**Proteasome inhibitor MG132 versus vehicle in cysteine-starved human HEK293T cells (rows 1–380 of 2663)**

HEK293T cells were grown for 24 h in defined medium without cysteine and treated with the proteasome inhibitor MG132 or DMSO. Cysteine starvation activates the amino acid stress response, and in this study it stabilizes LRRC58, the substrate receptor of a cullin-RING E3 ligase. Blocking the proteasome on top of starvation reveals which proteins are actively degraded under these conditions.

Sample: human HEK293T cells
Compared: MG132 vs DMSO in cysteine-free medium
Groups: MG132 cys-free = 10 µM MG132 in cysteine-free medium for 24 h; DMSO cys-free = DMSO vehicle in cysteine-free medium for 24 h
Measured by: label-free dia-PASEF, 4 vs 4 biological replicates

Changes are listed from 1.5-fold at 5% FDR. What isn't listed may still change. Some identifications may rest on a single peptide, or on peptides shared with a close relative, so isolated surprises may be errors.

Of 6160 proteins compared, 1524 were higher and 1139 lower in “MG132 cys-free” than in “DMSO cys-free”.

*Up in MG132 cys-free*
HMOX1 (Heme oxygenase 1)	30×, 4/4 agree
ID3 (DNA-binding protein inhibitor ID-3)	27×, 4/4 agree
CDC25A (M-phase inducer phosphatase 1)	25×, 4/4 agree
ATF3 (Cyclic AMP-dependent transcription factor ATF-3)	18×, 4/4 agree
EID1 (EP300-interacting inhibitor of differentiation 1)	16×, 4/4 agree
ID1 (DNA-binding protein inhibitor ID-1)	13×, 4/4 agree
ID2 (DNA-binding protein inhibitor ID-2)	13×, 4/4 agree
TCEAL9 (Transcription elongation factor A protein-like 9)	12×, 4/4 agree
BEX2 (Protein BEX2)	11×, 4/4 agree
ATF4 (Cyclic AMP-dependent transcription factor ATF-4)	10×, 4/4 agree
APOE (Apolipoprotein E)	9.8×, 4/4 agree
NDFIP1 (NEDD4 family-interacting protein 1)	9.7×, 4/4 agree
XBP1 (X-box-binding protein 1)	8.6×, 4/4 agree
HSPA6 (Heat shock 70 kDa protein 6)	8.5×, 4/4 agree
CDC6 (Cell division control protein 6 homolog)	8.5×, 4/4 agree
NCOA4 (Nuclear receptor coactivator 4)	8.2×, 4/4 agree
JUN (Transcription factor Jun)	8.2×, 4/4 agree
RNF187 (E3 ubiquitin-protein ligase RNF187)	8.1×, 4/4 agree
CIB1 (Calcium and integrin-binding protein 1)	7.9×, 4/4 agree
MAP1LC3B2/MAP1LC3B (Microtubule-associated protein 1 light chain 3 beta 2)	7.5×, 4/4 agree
HSPA2 (Heat shock-related 70 kDa protein 2)	7.1×, 4/4 agree
MCL1 (Induced myeloid leukemia cell differentiation protein Mcl-1)	7×, 4/4 agree
SELENOS (Selenoprotein S)	7×, 4/4 agree
CYTH1 (Cytohesin-1)	6.6×, 4/4 agree
MAFF (Transcription factor MafF)	6.4×, 4/4 agree
GNAS (Guanine nucleotide-binding protein G(s) subunit alpha isoforms XLas)	6.3×, 4/4 agree
HACD3 (Very-long-chain (3R)-3-hydroxyacyl-CoA dehydratase 3)	6.2×, 4/4 agree
NFE2L2 (Nuclear factor erythroid 2-related factor 2)	6.2×, 4/4 agree
CDCA4 (Cell division cycle-associated protein 4)	6.1×, 4/4 agree
APLP2 (Amyloid beta precursor like protein 2)	6.1×, 4/4 agree
HAPSTR1 (HUWE1-associated protein modifying stress responses 1)	6×, 4/4 agree
OTUD1 (OTU domain-containing protein 1)	5.9×, 4/4 agree
RBM23 (Probable RNA-binding protein 23)	5.7×, 4/4 agree
MRFAP1L1 (MORF4 family-associated protein 1-like 1)	5.7×, 4/4 agree
ATF6 (Cyclic AMP-dependent transcription factor ATF-6 alpha)	5.4×, 4/4 agree
DAD1 (Dolichyl-diphosphooligosaccharide--protein glycosyltransferase subunit DAD1)	5.4×, 4/4 agree
CDKN2D (Cyclin-dependent kinase 4 inhibitor D)	5.3×, 4/4 agree
POMP (Proteasome maturation protein)	5.2×, 4/4 agree
TMED5 (Transmembrane emp24 domain-containing protein 5)	5.2×, 4/4 agree
MORF4L1 (Mortality factor 4-like protein 1)	5.2×, 4/4 agree
ZNF282 (Zinc finger protein 282)	5.2×, 4/4 agree
STT3A (Dolichyl-diphosphooligosaccharide--protein glycosyltransferase subunit STT3A)	5.1×, 4/4 agree
ZNF343 (Zinc finger protein 343)	5.1×, 4/4 agree
MORF4L2 (Mortality factor 4-like protein 2)	5.1×, 4/4 agree
SKP2 (S-phase kinase-associated protein 2)	5×, 4/4 agree
BLZF1 (Golgin-45)	4.9×, 4/4 agree
BEX5 (Protein BEX5)	4.9×, 4/4 agree
RAB18 (Ras-related protein Rab-18)	4.9×, 4/4 agree
ITM2B (Integral membrane protein 2B)	4.8×, 4/4 agree
HES1 (Transcription factor HES-1)	4.8×, 4/4 agree
FAM199X (Protein FAM199X)	4.8×, 4/4 agree
SSX2IP (Afadin- and alpha-actinin-binding protein)	4.7×, 4/4 agree
CTNNB1 (Catenin beta-1)	4.7×, 4/4 agree
HERPUD1 (Homocysteine-responsive endoplasmic reticulum-resident ubiquitin-like domain member 1 protein)	4.7×, 4/4 agree
RAB7A (Ras-related protein Rab-7a)	4.5×, 4/4 agree
TCEAL8 (Transcription elongation factor A protein-like 8)	4.5×, 4/4 agree
CEP15 (Centrosomal protein 15)	4.5×, 4/4 agree
RNF4 (E3 ubiquitin-protein ligase RNF4)	4.5×, 4/4 agree
SOX4 (Transcription factor SOX-4)	4.4×, 4/4 agree
CAB39L (Calcium-binding protein 39-like)	4.4×, 2/2 agree
SERINC1 (Serine incorporator 1)	4.4×, 4/4 agree
AKIRIN2 (Akirin-2)	4.3×, 4/4 agree
CYP51A1 (Lanosterol 14-alpha demethylase)	4.3×, 4/4 agree
UBE2S (Ubiquitin-conjugating enzyme E2 S)	4.3×, 4/4 agree
CEPT1 (Choline/ethanolaminephosphotransferase 1)	4.2×, 4/4 agree
ITGB3BP (Centromere protein R)	4.2×, 4/4 agree
ARL6IP1 (ADP-ribosylation factor-like protein 6-interacting protein 1)	4.2×, 4/4 agree
GNAI3 (Guanine nucleotide-binding protein G(i) subunit alpha-3)	4.2×, 4/4 agree
YIPF4 (Protein YIPF4)	4.2×, 4/4 agree
GATA2 (Endothelial transcription factor GATA-2)	4.2×, 4/4 agree
UTP11 (Probable U3 small nucleolar RNA-associated protein 11)	4.2×, 4/4 agree
CDKN1A (Cyclin-dependent kinase inhibitor 1)	4.2×, 4/4 agree
HLA-A (HLA class I histocompatibility antigen, A alpha chain)	4.2×, 4/4 agree
NBPF1 (NBPF family member NBPF1)	4.1×, 4/4 agree
UBE2C (Ubiquitin-conjugating enzyme E2 C)	4.1×, 4/4 agree
DNAJB1 (DnaJ homolog subfamily B member 1)	4.1×, 4/4 agree
UCK2 (Uridine-cytidine kinase 2)	4.1×, 4/4 agree
AP2S1 (AP-2 complex subunit sigma)	4.1×, 4/4 agree
RAB6A (Ras-related protein Rab-6A)	4.1×, 4/4 agree
LDHAL6B (L-lactate dehydrogenase A-like 6B)	4×, 4/4 agree
MYLK (Myosin light chain kinase, smooth muscle)	4×, 4/4 agree
PI4K2A (Phosphatidylinositol 4-kinase type 2-alpha)	4×, 4/4 agree
EMC1 (ER membrane protein complex subunit 1)	4×, 4/4 agree
EBP (3-beta-hydroxysteroid-Delta(8),Delta(7)-isomerase)	4×, 3/3 agree
FZR1 (Fizzy-related protein homolog)	4×, 4/4 agree
DNAH14 (Dynein axonemal heavy chain 14)	4×, 4/4 agree
PPRC1 (Peroxisome proliferator-activated receptor gamma coactivator-related protein 1)	3.9×, 4/4 agree
SSR4 (Translocon-associated protein subunit delta)	3.9×, 4/4 agree
RBIS (Ribosomal biogenesis factor)	3.9×, 4/4 agree
RNF149 (E3 ubiquitin-protein ligase RNF149)	3.9×, 4/4 agree
SPCS1 (Signal peptidase complex subunit 1)	3.9×, 4/4 agree
GNA13 (Guanine nucleotide-binding protein subunit alpha-13)	3.9×, 4/4 agree
RAC1 (Ras-related C3 botulinum toxin substrate 1)	3.8×, 4/4 agree
MAFG (Transcription factor MafG)	3.8×, 4/4 agree
HIPK1 (Homeodomain-interacting protein kinase 1)	3.8×, 4/4 agree
RAB10 (Ras-related protein Rab-10)	3.8×, 4/4 agree
CCN1 (CCN family member 1)	3.8×, 4/4 agree
SESN2 (Sestrin-2)	3.8×, 4/4 agree
EMC4 (ER membrane protein complex subunit 4)	3.8×, 4/4 agree
CDKN1B (Cyclin-dependent kinase inhibitor 1B)	3.8×, 4/4 agree
HSPA1A/HSPA1B (Heat shock 70 kDa protein 1A)	3.8×, 4/4 agree
ZFAND5 (AN1-type zinc finger protein 5)	3.8×, 4/4 agree
ORC6 (Origin recognition complex subunit 6)	3.8×, 4/4 agree
SPRYD7 (SPRY domain-containing protein 7)	3.8×, 4/4 agree
PHF13 (PHD finger protein 13)	3.7×, 4/4 agree
NUP205 (Nuclear pore complex protein Nup205)	3.7×, 4/4 agree
TRAPPC2L (Trafficking protein particle complex subunit 2-like protein)	3.7×, 4/4 agree
TRIM11 (E3 ubiquitin-protein ligase TRIM11)	3.7×, 4/4 agree
RHOB (Rho-related GTP-binding protein RhoB)	3.7×, 4/4 agree
SLC23A2 (Solute carrier family 23 member 2)	3.7×, 4/4 agree
RGPD5 (RANBP2-like and GRIP domain-containing protein 5/6)	3.7×, 4/4 agree
ATP6V0D1 (V-type proton ATPase subunit d 1)	3.7×, 4/4 agree
CDC23 (Cell division cycle protein 23 homolog)	3.7×, 4/4 agree
OSER1 (Oxidative stress-responsive serine-rich protein 1)	3.7×, 4/4 agree
NUPR1 (Nuclear protein 1)	3.7×, 4/4 agree
EIF3E (Eukaryotic translation initiation factor 3 subunit E)	3.7×, 4/4 agree
RDH11 (Retinol dehydrogenase 11)	3.6×, 4/4 agree
PSMD12 (26S proteasome non-ATPase regulatory subunit 12)	3.6×, 4/4 agree
SLC25A3 (Solute carrier family 25 member 3)	3.6×, 4/4 agree
TK1 (Thymidine kinase, cytosolic)	3.6×, 4/4 agree
BNIP3 (BCL2/adenovirus E1B 19 kDa protein-interacting protein 3)	3.6×, 4/4 agree
DDB1 (DNA damage-binding protein 1)	3.6×, 4/4 agree
BAG3 (BAG family molecular chaperone regulator 3)	3.6×, 4/4 agree
CYSTM1 (Cysteine-rich and transmembrane domain-containing protein 1)	3.6×, 4/4 agree
TAF13 (Transcription initiation factor TFIID subunit 13)	3.6×, 4/4 agree
EURL (Protein EURL homolog)	3.6×, 4/4 agree
RPF1 (Ribosome production factor 1)	3.6×, 4/4 agree
ID4 (DNA-binding protein inhibitor ID-4)	3.6×, 4/4 agree
GOLT1B (Vesicle transport protein GOT1B)	3.6×, 4/4 agree
APMAP (Adipocyte plasma membrane-associated protein)	3.6×, 4/4 agree
CDC20 (Cell division cycle protein 20 homolog)	3.6×, 4/4 agree
MPDU1 (Mannose-P-dolichol utilization defect 1 protein)	3.6×, 4/4 agree
CLTC (Clathrin heavy chain 1)	3.6×, 4/4 agree
ARPC4 (Actin-related protein 2/3 complex subunit 4)	3.6×, 4/4 agree
OSTC (Oligosaccharyltransferase complex subunit OSTC)	3.5×, 4/4 agree
MRFAP1 (MORF4 family-associated protein 1)	3.5×, 4/4 agree
PLK1 (Serine/threonine-protein kinase PLK1)	3.5×, 4/4 agree
KCTD20 (BTB/POZ domain-containing protein KCTD20)	3.5×, 4/4 agree
SCNM1 (Sodium channel modifier 1)	3.5×, 4/4 agree
PRKAR1A (cAMP-dependent protein kinase type I-alpha regulatory subunit)	3.5×, 4/4 agree
EPHX1 (Epoxide hydrolase 1)	3.5×, 4/4 agree
MED6 (Mediator of RNA polymerase II transcription subunit 6)	3.5×, 4/4 agree
TAX1BP1 (Tax1-binding protein 1)	3.5×, 4/4 agree
RASEF (Ras and EF-hand domain-containing protein)	3.5×, 4/4 agree
TMED7 (Transmembrane emp24 domain-containing protein 7)	3.4×, 4/4 agree
AMOTL2 (Angiomotin-like protein 2)	3.4×, 4/4 agree
FTH1 (Ferritin heavy chain)	3.4×, 4/4 agree
CTPS2 (CTP synthase 2)	3.4×, 4/4 agree
RRM2 (Ribonucleoside-diphosphate reductase subunit M2)	3.4×, 4/4 agree
ZWINT (Outer kinetochore KNL1 complex subunit ZWINT)	3.3×, 4/4 agree
SEC61A1 (Protein transport protein Sec61 subunit alpha isoform 1)	3.3×, 4/4 agree
MKNK1 (MAP kinase-interacting serine/threonine-protein kinase 1)	3.3×, 4/4 agree
ZNF410 (Zinc finger protein 410)	3.3×, 4/4 agree
ABCC1 (Multidrug resistance-associated protein 1)	3.3×, 4/4 agree
RRP7A (Ribosomal RNA-processing protein 7 homolog A)	3.3×, 4/4 agree
WWTR1 (WW domain-containing transcription regulator protein 1)	3.3×, 4/4 agree
RAB8A (Ras-related protein Rab-8A)	3.3×, 4/4 agree
CDC42 (Cell division control protein 42 homolog)	3.3×, 4/4 agree

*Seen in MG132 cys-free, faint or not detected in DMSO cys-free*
GADD45A (Growth arrest and DNA damage-inducible protein GADD45 alpha)	4/4 replicates
EGR1 (Early growth response protein 1)	4/4 replicates
CRYAB (Alpha-crystallin B chain)	4/4 replicates
DDIT4 (DNA damage-inducible transcript 4 protein)	4/4 replicates
GADD45B (Growth arrest and DNA damage-inducible protein GADD45 beta)	4/4 replicates
FOSL2 (Fos-related antigen 2)	4/4 replicates
FOS (Protein c-Fos)	4/4 replicates
HMGCR (3-hydroxy-3-methylglutaryl-coenzyme A reductase)	4/4 replicates
ZNF367 (Zinc finger protein 367)	4/4 replicates
HIF1A (Hypoxia-inducible factor 1-alpha)	4/4 replicates
ELMOD2 (ELMO domain-containing protein 2)	4/4 replicates
PPP1R15A (Protein phosphatase 1 regulatory subunit 15A)	4/4 replicates
AKIRIN1 (Akirin-1)	4/4 replicates
SCPEP1 (Retinoid-inducible serine carboxypeptidase)	4/4 replicates
PLAGL1 (Zinc finger protein PLAGL1)	4/4 replicates
DLX2 (Homeobox protein DLX-2)	4/4 replicates
CLU (Clusterin)	4/4 replicates
DESI2 (Deubiquitinase DESI2)	4/4 replicates
TMEM230 (Transmembrane protein 230)	4/4 replicates
TMEM59 (Transmembrane protein 59)	4/4 replicates
ANKRD1 (Ankyrin repeat domain-containing protein 1)	4/4 replicates
RNF38 (E3 ubiquitin-protein ligase RNF38)	4/4 replicates
ANKRD46 (Ankyrin repeat domain-containing protein 46)	4/4 replicates
DKK1 (Dickkopf-related protein 1)	4/4 replicates
ITM2C (Integral membrane protein 2C)	4/4 replicates
MITD1 (MIT domain-containing protein 1)	4/4 replicates
CDC42SE1 (CDC42 small effector protein 1)	4/4 replicates
CDO1 (Cysteine dioxygenase type 1)	4/4 replicates
FDFT1 (Squalene synthase)	4/4 replicates
MIDN (Midnolin)	4/4 replicates
PNRC1 (Proline-rich nuclear receptor coactivator 1)	4/4 replicates
MXD1 (Max dimerization protein 1)	4/4 replicates
MSTO1 (Protein misato homolog 1)	4/4 replicates
DUSP1 (Dual specificity protein phosphatase 1)	4/4 replicates
RGPD8 (RANBP2-like and GRIP domain-containing protein 8)	4/4 replicates
TNFRSF12A (Tumor necrosis factor receptor superfamily member 12A)	4/4 replicates
DHCR7 (7-dehydrocholesterol reductase)	4/4 replicates
EID2 (EP300-interacting inhibitor of differentiation 2)	4/4 replicates
ARC (Activity-regulated cytoskeleton-associated protein)	4/4 replicates
TDG (G/T mismatch-specific thymine DNA glycosylase)	4/4 replicates
IER2 (Immediate early response gene 2 protein)	4/4 replicates
KLF6 (Krueppel-like factor 6)	4/4 replicates
BCAS4 (Breast carcinoma-amplified sequence 4)	4/4 replicates
ZCCHC12 (Zinc finger CCHC domain-containing protein 12)	4/4 replicates
HEY1 (Hairy/enhancer-of-split related with YRPW motif protein 1)	4/4 replicates
CHIC2 (Cysteine-rich hydrophobic domain-containing protein 2)	4/4 replicates
TMCO1 (Calcium load-activated calcium channel)	4/4 replicates
MAP2 (Microtubule-associated protein 2)	4/4 replicates
TMEM59L (Transmembrane protein 59-like)	4/4 replicates
CSRNP1 (Cysteine/serine-rich nuclear protein 1)	4/4 replicates
MGST2 (Microsomal glutathione S-transferase 2)	4/4 replicates
KCTD10 (BTB/POZ domain-containing adapter for CUL3-mediated RhoA degradation protein 3)	4/4 replicates
SPOP (Speckle-type POZ protein)	4/4 replicates
WWOX (WW domain-containing oxidoreductase)	4/4 replicates
OAZ1 (Ornithine decarboxylase antizyme 1)	4/4 replicates
SLC33A1 (Acetyl-coenzyme A transporter 1)	4/4 replicates
CLP1 (Polyribonucleotide 5'-hydroxyl-kinase Clp1)	4/4 replicates
EMC3 (ER membrane protein complex subunit 3)	4/4 replicates
GTF2A2 (Transcription initiation factor IIA subunit 2)	4/4 replicates
MKLN1 (Muskelin)	4/4 replicates
KRAS (GTPase KRas)	4/4 replicates
DAPK3 (Death-associated protein kinase 3)	4/4 replicates
FTL (Ferritin light chain)	4/4 replicates
ZNF92 (Zinc finger protein 92)	4/4 replicates
PNRC2 (Proline-rich nuclear receptor coactivator 2)	4/4 replicates

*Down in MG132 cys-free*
CHCHD10 (Coiled-coil-helix-coiled-coil-helix domain-containing protein 10, mitochondrial)	8.3×, 4/4 agree
SNX33 (Sorting nexin-33)	6.9×, 2/2 agree
CHCHD2 (Coiled-coil-helix-coiled-coil-helix domain-containing protein 2)	4.8×, 4/4 agree
EHD3 (EH domain-containing protein 3)	4.4×, 2/2 agree
SDC2 (Syndecan-2)	4.4×, 4/4 agree
FBXO7 (F-box only protein 7)	4.4×, 3/3 agree
MT1X (Metallothionein-1X)	4.2×, 4/4 agree
MSRB2 (Methionine-R-sulfoxide reductase B2, mitochondrial)	3.9×, 4/4 agree
VLDLR (Very low-density lipoprotein receptor)	3.7×, 4/4 agree
LMOD1 (Leiomodin-1)	3.6×, 4/4 agree
COA5 (Cytochrome c oxidase assembly factor 5)	3.6×, 4/4 agree
UQCC3 (Ubiquinol-cytochrome-c reductase complex assembly factor 3)	3.6×, 3/3 agree
CFAP418 (Cilia- and flagella-associated protein 418)	3.5×, 4/4 agree
COX6A1 (Cytochrome c oxidase subunit 6A1, mitochondrial)	3.5×, 3/3 agree
ISCU (Iron-sulfur cluster assembly enzyme ISCU)	3.4×, 4/4 agree
DENND1A (DENN domain-containing protein 1A)	3.3×, 4/4 agree
PODXL2 (Podocalyxin-like protein 2)	3.3×, 4/4 agree
IRS4 (Insulin receptor substrate 4)	3.2×, 4/4 agree
EIF4EBP1 (Eukaryotic translation initiation factor 4E-binding protein 1)	3.1×, 4/4 agree
ZNF589 (Zinc finger protein 589)	3.1×, 3/3 agree
SDC1 (Syndecan-1)	3.1×, 3/3 agree
SUMO2 (Small ubiquitin-related modifier 2)	3×, 4/4 agree
GON7 (EKC/KEOPS complex subunit GON7)	3×, 4/4 agree
GOLM1 (Golgi membrane protein 1)	3×, 4/4 agree
PTPRK (Receptor-type tyrosine-protein phosphatase kappa)	2.9×, 3/3 agree
ABRACL (Costars family protein ABRACL)	2.9×, 4/4 agree
SDHAF4 (Succinate dehydrogenase assembly factor 4, mitochondrial)	2.9×, 4/4 agree
LETM1 (Mitochondrial proton/calcium exchanger protein)	2.9×, 4/4 agree
DERPC (Decreased expression in renal and prostate cancer protein)	2.9×, 4/4 agree
MRC2 (C-type mannose receptor 2)	2.9×, 4/4 agree
ANP32E (Acidic leucine-rich nuclear phosphoprotein 32 family member E)	2.9×, 4/4 agree
MAML2 (Mastermind-like protein 2)	2.9×, 3/3 agree
TRIM65 (E3 ubiquitin-protein ligase TRIM65)	2.9×, 4/4 agree
LRP1 (Prolow-density lipoprotein receptor-related protein 1)	2.8×, 4/4 agree
SAMD13 (Sterile alpha motif domain-containing protein 13)	2.8×, 3/3 agree
ATP6V1G2 (V-type proton ATPase subunit G 2)	2.8×, 2/2 agree
ACBD7 (Acyl-CoA-binding domain-containing protein 7)	2.8×, 4/4 agree
GEN1 (Flap endonuclease GEN homolog 1)	2.8×, 4/4 agree
ESPNL (Espin-like protein)	2.8×, 3/3 agree
COX4I1 (Cytochrome c oxidase subunit 4 isoform 1, mitochondrial)	2.8×, 4/4 agree
DCAF16 (DDB1- and CUL4-associated factor 16)	2.8×, 4/4 agree
PALB2 (Partner and localizer of BRCA2)	2.7×, 4/4 agree
ITGA8 (Integrin alpha-8)	2.7×, 4/4 agree
ABRAXAS1 (BRCA1-A complex subunit Abraxas 1)	2.7×, 2/2 agree
MTURN (Maturin)	2.7×, 4/4 agree
GYG1 (Glycogenin-1)	2.7×, 4/4 agree
ERBB2 (Receptor tyrosine-protein kinase erbB-2)	2.7×, 4/4 agree
HMGN3 (High mobility group nucleosome-binding domain-containing protein 3)	2.7×, 4/4 agree
EFNB3 (Ephrin-B3)	2.6×, 3/3 agree
CMC4 (Cx9C motif-containing protein 4)	2.6×, 4/4 agree
STMN1 (Stathmin)	2.6×, 4/4 agree
CADM1 (Cell adhesion molecule 1)	2.6×, 4/4 agree
ATOX1 (Copper transport protein ATOX1)	2.6×, 4/4 agree
MRPL52 (Large ribosomal subunit protein mL52)	2.6×, 4/4 agree
RNF13 (E3 ubiquitin-protein ligase RNF13)	2.6×, 4/4 agree
NDUFAB1 (Acyl carrier protein, mitochondrial)	2.6×, 4/4 agree
TMOD2 (Tropomodulin-2)	2.6×, 4/4 agree
MT2A (Metallothionein-2)	2.6×, 4/4 agree
SENP7 (Sentrin-specific protease 7)	2.6×, 4/4 agree
ERCC6L (DNA excision repair protein ERCC-6-like)	2.6×, 4/4 agree
LRCH4 (Leucine-rich repeat and calponin homology domain-containing protein 4)	2.6×, 2/2 agree
AHNAK2 (Protein AHNAK2)	2.6×, 4/4 agree
NAB2 (NGFI-A-binding protein 2)	2.6×, 3/3 agree
GLRX5 (Glutaredoxin-related protein 5, mitochondrial)	2.5×, 4/4 agree
TBC1D10A (TBC1 domain family member 10A)	2.5×, 3/3 agree
KIAA1217 (Sickle tail protein homolog)	2.5×, 4/4 agree
NDUFS6 (NADH dehydrogenase [ubiquinone] iron-sulfur protein 6, mitochondrial)	2.5×, 4/4 agree
GRIP1 (Glutamate receptor-interacting protein 1)	2.5×, 3/3 agree
GPSM1 (G-protein-signaling modulator 1)	2.5×, 4/4 agree
PSD3 (PH and SEC7 domain-containing protein 3)	2.5×, 3/3 agree
PYURF (Protein preY, mitochondrial)	2.5×, 4/4 agree
MAPK1IP1L (MAPK-interacting and spindle-stabilizing protein-like)	2.5×, 4/4 agree
SUMO1 (Small ubiquitin-related modifier 1)	2.5×, 4/4 agree
LCORL (Ligand-dependent nuclear receptor corepressor-like protein)	2.5×, 4/4 agree
ADGRL3 (Adhesion G protein-coupled receptor L3)	2.5×, 4/4 agree
CAST (Calpastatin)	2.5×, 4/4 agree
TBC1D5 (TBC1 domain family member 5)	2.4×, 4/4 agree
L3MBTL3 (Lethal(3)malignant brain tumor-like protein 3)	2.4×, 2/2 agree
RDX (Radixin)	2.4×, 4/4 agree
DBI (Acyl-CoA-binding protein)	2.4×, 4/4 agree
ARVCF (Splicing regulator ARVCF)	2.4×, 4/4 agree
ZNF536 (Zinc finger protein 536)	2.4×, 4/4 agree
SYNE2 (Nesprin-2)	2.4×, 3/3 agree
RAPGEF6 (Rap guanine nucleotide exchange factor 6)	2.4×, 4/4 agree
TRIAP1 (TP53-regulated inhibitor of apoptosis 1)	2.4×, 4/4 agree
UNCX (Homeobox protein unc-4 homolog)	2.4×, 4/4 agree
TIMM8A (Mitochondrial import inner membrane translocase subunit Tim8 A)	2.4×, 4/4 agree
IL15RA (Interleukin-15 receptor subunit alpha)	2.4×, 3/3 agree
PHF8 (Histone lysine demethylase PHF8)	2.4×, 4/4 agree
PXK (PX domain-containing protein kinase-like protein)	2.4×, 4/4 agree
REL (Proto-oncogene c-Rel)	2.4×, 4/4 agree
NRGN (Neurogranin)	2.4×, 4/4 agree
RAVER2 (Ribonucleoprotein PTB-binding 2)	2.4×, 4/4 agree
ENGASE (Cytosolic endo-beta-N-acetylglucosaminidase)	2.4×, 2/2 agree
CCS (Copper chaperone for superoxide dismutase)	2.4×, 4/4 agree
ZNF524 (Zinc finger protein 524)	2.4×, 4/4 agree
TMSB10 (Thymosin beta-10)	2.4×, 4/4 agree
C5orf24 (UPF0461 protein C5orf24)	2.4×, 4/4 agree
SNX21 (Sorting nexin-21)	2.4×, 3/3 agree
FMN2 (Formin-2)	2.4×, 4/4 agree
SUMO3 (Small ubiquitin-related modifier 3)	2.3×, 4/4 agree
MERTK (Tyrosine-protein kinase Mer)	2.3×, 4/4 agree
ITPKC (Inositol-trisphosphate 3-kinase C)	2.3×, 3/3 agree
GOLM2 (Protein GOLM2)	2.3×, 4/4 agree
RNF213 (E3 ubiquitin-protein ligase RNF213)	2.3×, 4/4 agree
UVRAG (UV radiation resistance-associated gene protein)	2.3×, 4/4 agree
FDX1 (Adrenodoxin, mitochondrial)	2.3×, 4/4 agree
NUCKS1 (Nuclear ubiquitous casein and cyclin-dependent kinase substrate 1)	2.3×, 4/4 agree
TNIK (TRAF2 and NCK-interacting protein kinase)	2.3×, 4/4 agree
TXN2 (Thioredoxin, mitochondrial)	2.3×, 4/4 agree
DNAJC14 (DnaJ homolog subfamily C member 14)	2.3×, 4/4 agree
TIMM8B (Mitochondrial import inner membrane translocase subunit Tim8 B)	2.3×, 4/4 agree
SH3BGRL (Adapter SH3BGRL)	2.3×, 4/4 agree
NRCAM (Neuronal cell adhesion molecule)	2.3×, 3/3 agree
SP4 (Transcription factor Sp4)	2.3×, 4/4 agree
SLC38A10 (Solute carrier family 38 member 10)	2.3×, 4/4 agree
FGD1 (FYVE, RhoGEF and PH domain-containing protein 1)	2.3×, 4/4 agree
TIMM13 (Mitochondrial import inner membrane translocase subunit Tim13)	2.3×, 4/4 agree
PAG1 (Phosphoprotein associated with glycosphingolipid-enriched microdomains 1)	2.3×, 4/4 agree
MAPK7 (Mitogen-activated protein kinase 7)	2.3×, 4/4 agree
MICU1 (Calcium uptake protein 1, mitochondrial)	2.3×, 4/4 agree
NFU1 (NFU1 iron-sulfur cluster scaffold homolog, mitochondrial)	2.3×, 4/4 agree
GRIPAP1 (GRIP1-associated protein 1)	2.3×, 4/4 agree
TPPP3 (Tubulin polymerization-promoting protein family member 3)	2.3×, 4/4 agree
MNX1 (Motor neuron and pancreas homeobox protein 1)	2.3×, 4/4 agree
NPM3 (Nucleoplasmin-3)	2.3×, 4/4 agree
MYO9B (Unconventional myosin-IXb)	2.3×, 4/4 agree
SSH1 (Protein phosphatase Slingshot homolog 1)	2.2×, 4/4 agree
HEBP2 (Heme-binding protein 2)	2.2×, 4/4 agree
MRPS18C (Small ribosomal subunit protein bS18m)	2.2×, 4/4 agree
CUX2 (Homeobox protein cut-like 2)	2.2×, 4/4 agree
PDCD4 (Programmed cell death protein 4)	2.2×, 4/4 agree
IQSEC1 (IQ motif and SEC7 domain-containing protein 1)	2.2×, 4/4 agree
MRPL42 (Large ribosomal subunit protein mL42)	2.2×, 4/4 agree
ZNF618 (Zinc finger protein 618)	2.2×, 4/4 agree
SLC25A24 (Mitochondrial adenyl nucleotide antiporter SLC25A24)	2.2×, 4/4 agree
TSHZ3 (Teashirt homolog 3)	2.2×, 4/4 agree
SRSF11 (Serine/arginine-rich splicing factor 11)	2.2×, 4/4 agree
PALM (Paralemmin-1)	2.2×, 4/4 agree
TATDN2 (3'-5' RNA nuclease TATDN2)	2.2×, 4/4 agree
ZC3H6 (Zinc finger CCCH domain-containing protein 6)	2.2×, 4/4 agree
ZSCAN21 (Zinc finger and SCAN domain-containing protein 21)	2.2×, 4/4 agree
GATC (Glutamyl-tRNA(Gln) amidotransferase subunit C, mitochondrial)	2.2×, 4/4 agree
HOXA10 (Homeobox protein Hox-A10)	2.2×, 4/4 agree
SCYL3 (Protein-associating with the carboxyl-terminal domain of ezrin)	2.2×, 4/4 agree
ESF1 (ESF1 homolog)	2.2×, 4/4 agree
HMGB3 (High mobility group protein B3)	2.2×, 4/4 agree
ATAD3B (ATPase family AAA domain-containing protein 3B)	2.2×, 4/4 agree
GCSH (Glycine cleavage system H protein, mitochondrial)	2.2×, 4/4 agree
PAN3 (PAN2-PAN3 deadenylation complex subunit PAN3)	2.2×, 2/2 agree
CUTA (Protein CutA)	2.2×, 4/4 agree
TXN (Thioredoxin)	2.2×, 4/4 agree
CRTC1 (CREB-regulated transcription coactivator 1)	2.2×, 4/4 agree
RALGAPA1 (Ral GTPase-activating protein subunit alpha-1)	2.2×, 3/3 agree
CALM1/CALM2/CALM3 (Calmodulin-1)	2.2×, 4/4 agree
PPP1R14A (Protein phosphatase 1 regulatory subunit 14A)	2.2×, 4/4 agree
PPP1R14B (Protein phosphatase 1 regulatory subunit 14B)	2.2×, 4/4 agree

Stress transcription factors accumulate strongly: ATF3, ATF4, XBP1, NRF2 (NFE2L2) and HIF1A, along with heat-shock proteins and HMOX1. Mitochondrial respiratory and iron-sulfur assembly proteins fall (COA5, UQCC3, COX6A1, ISCU). Combining starvation with a day of proteasome inhibition is harsh, and a large part of the proteome shifts, some of it likely from cell death.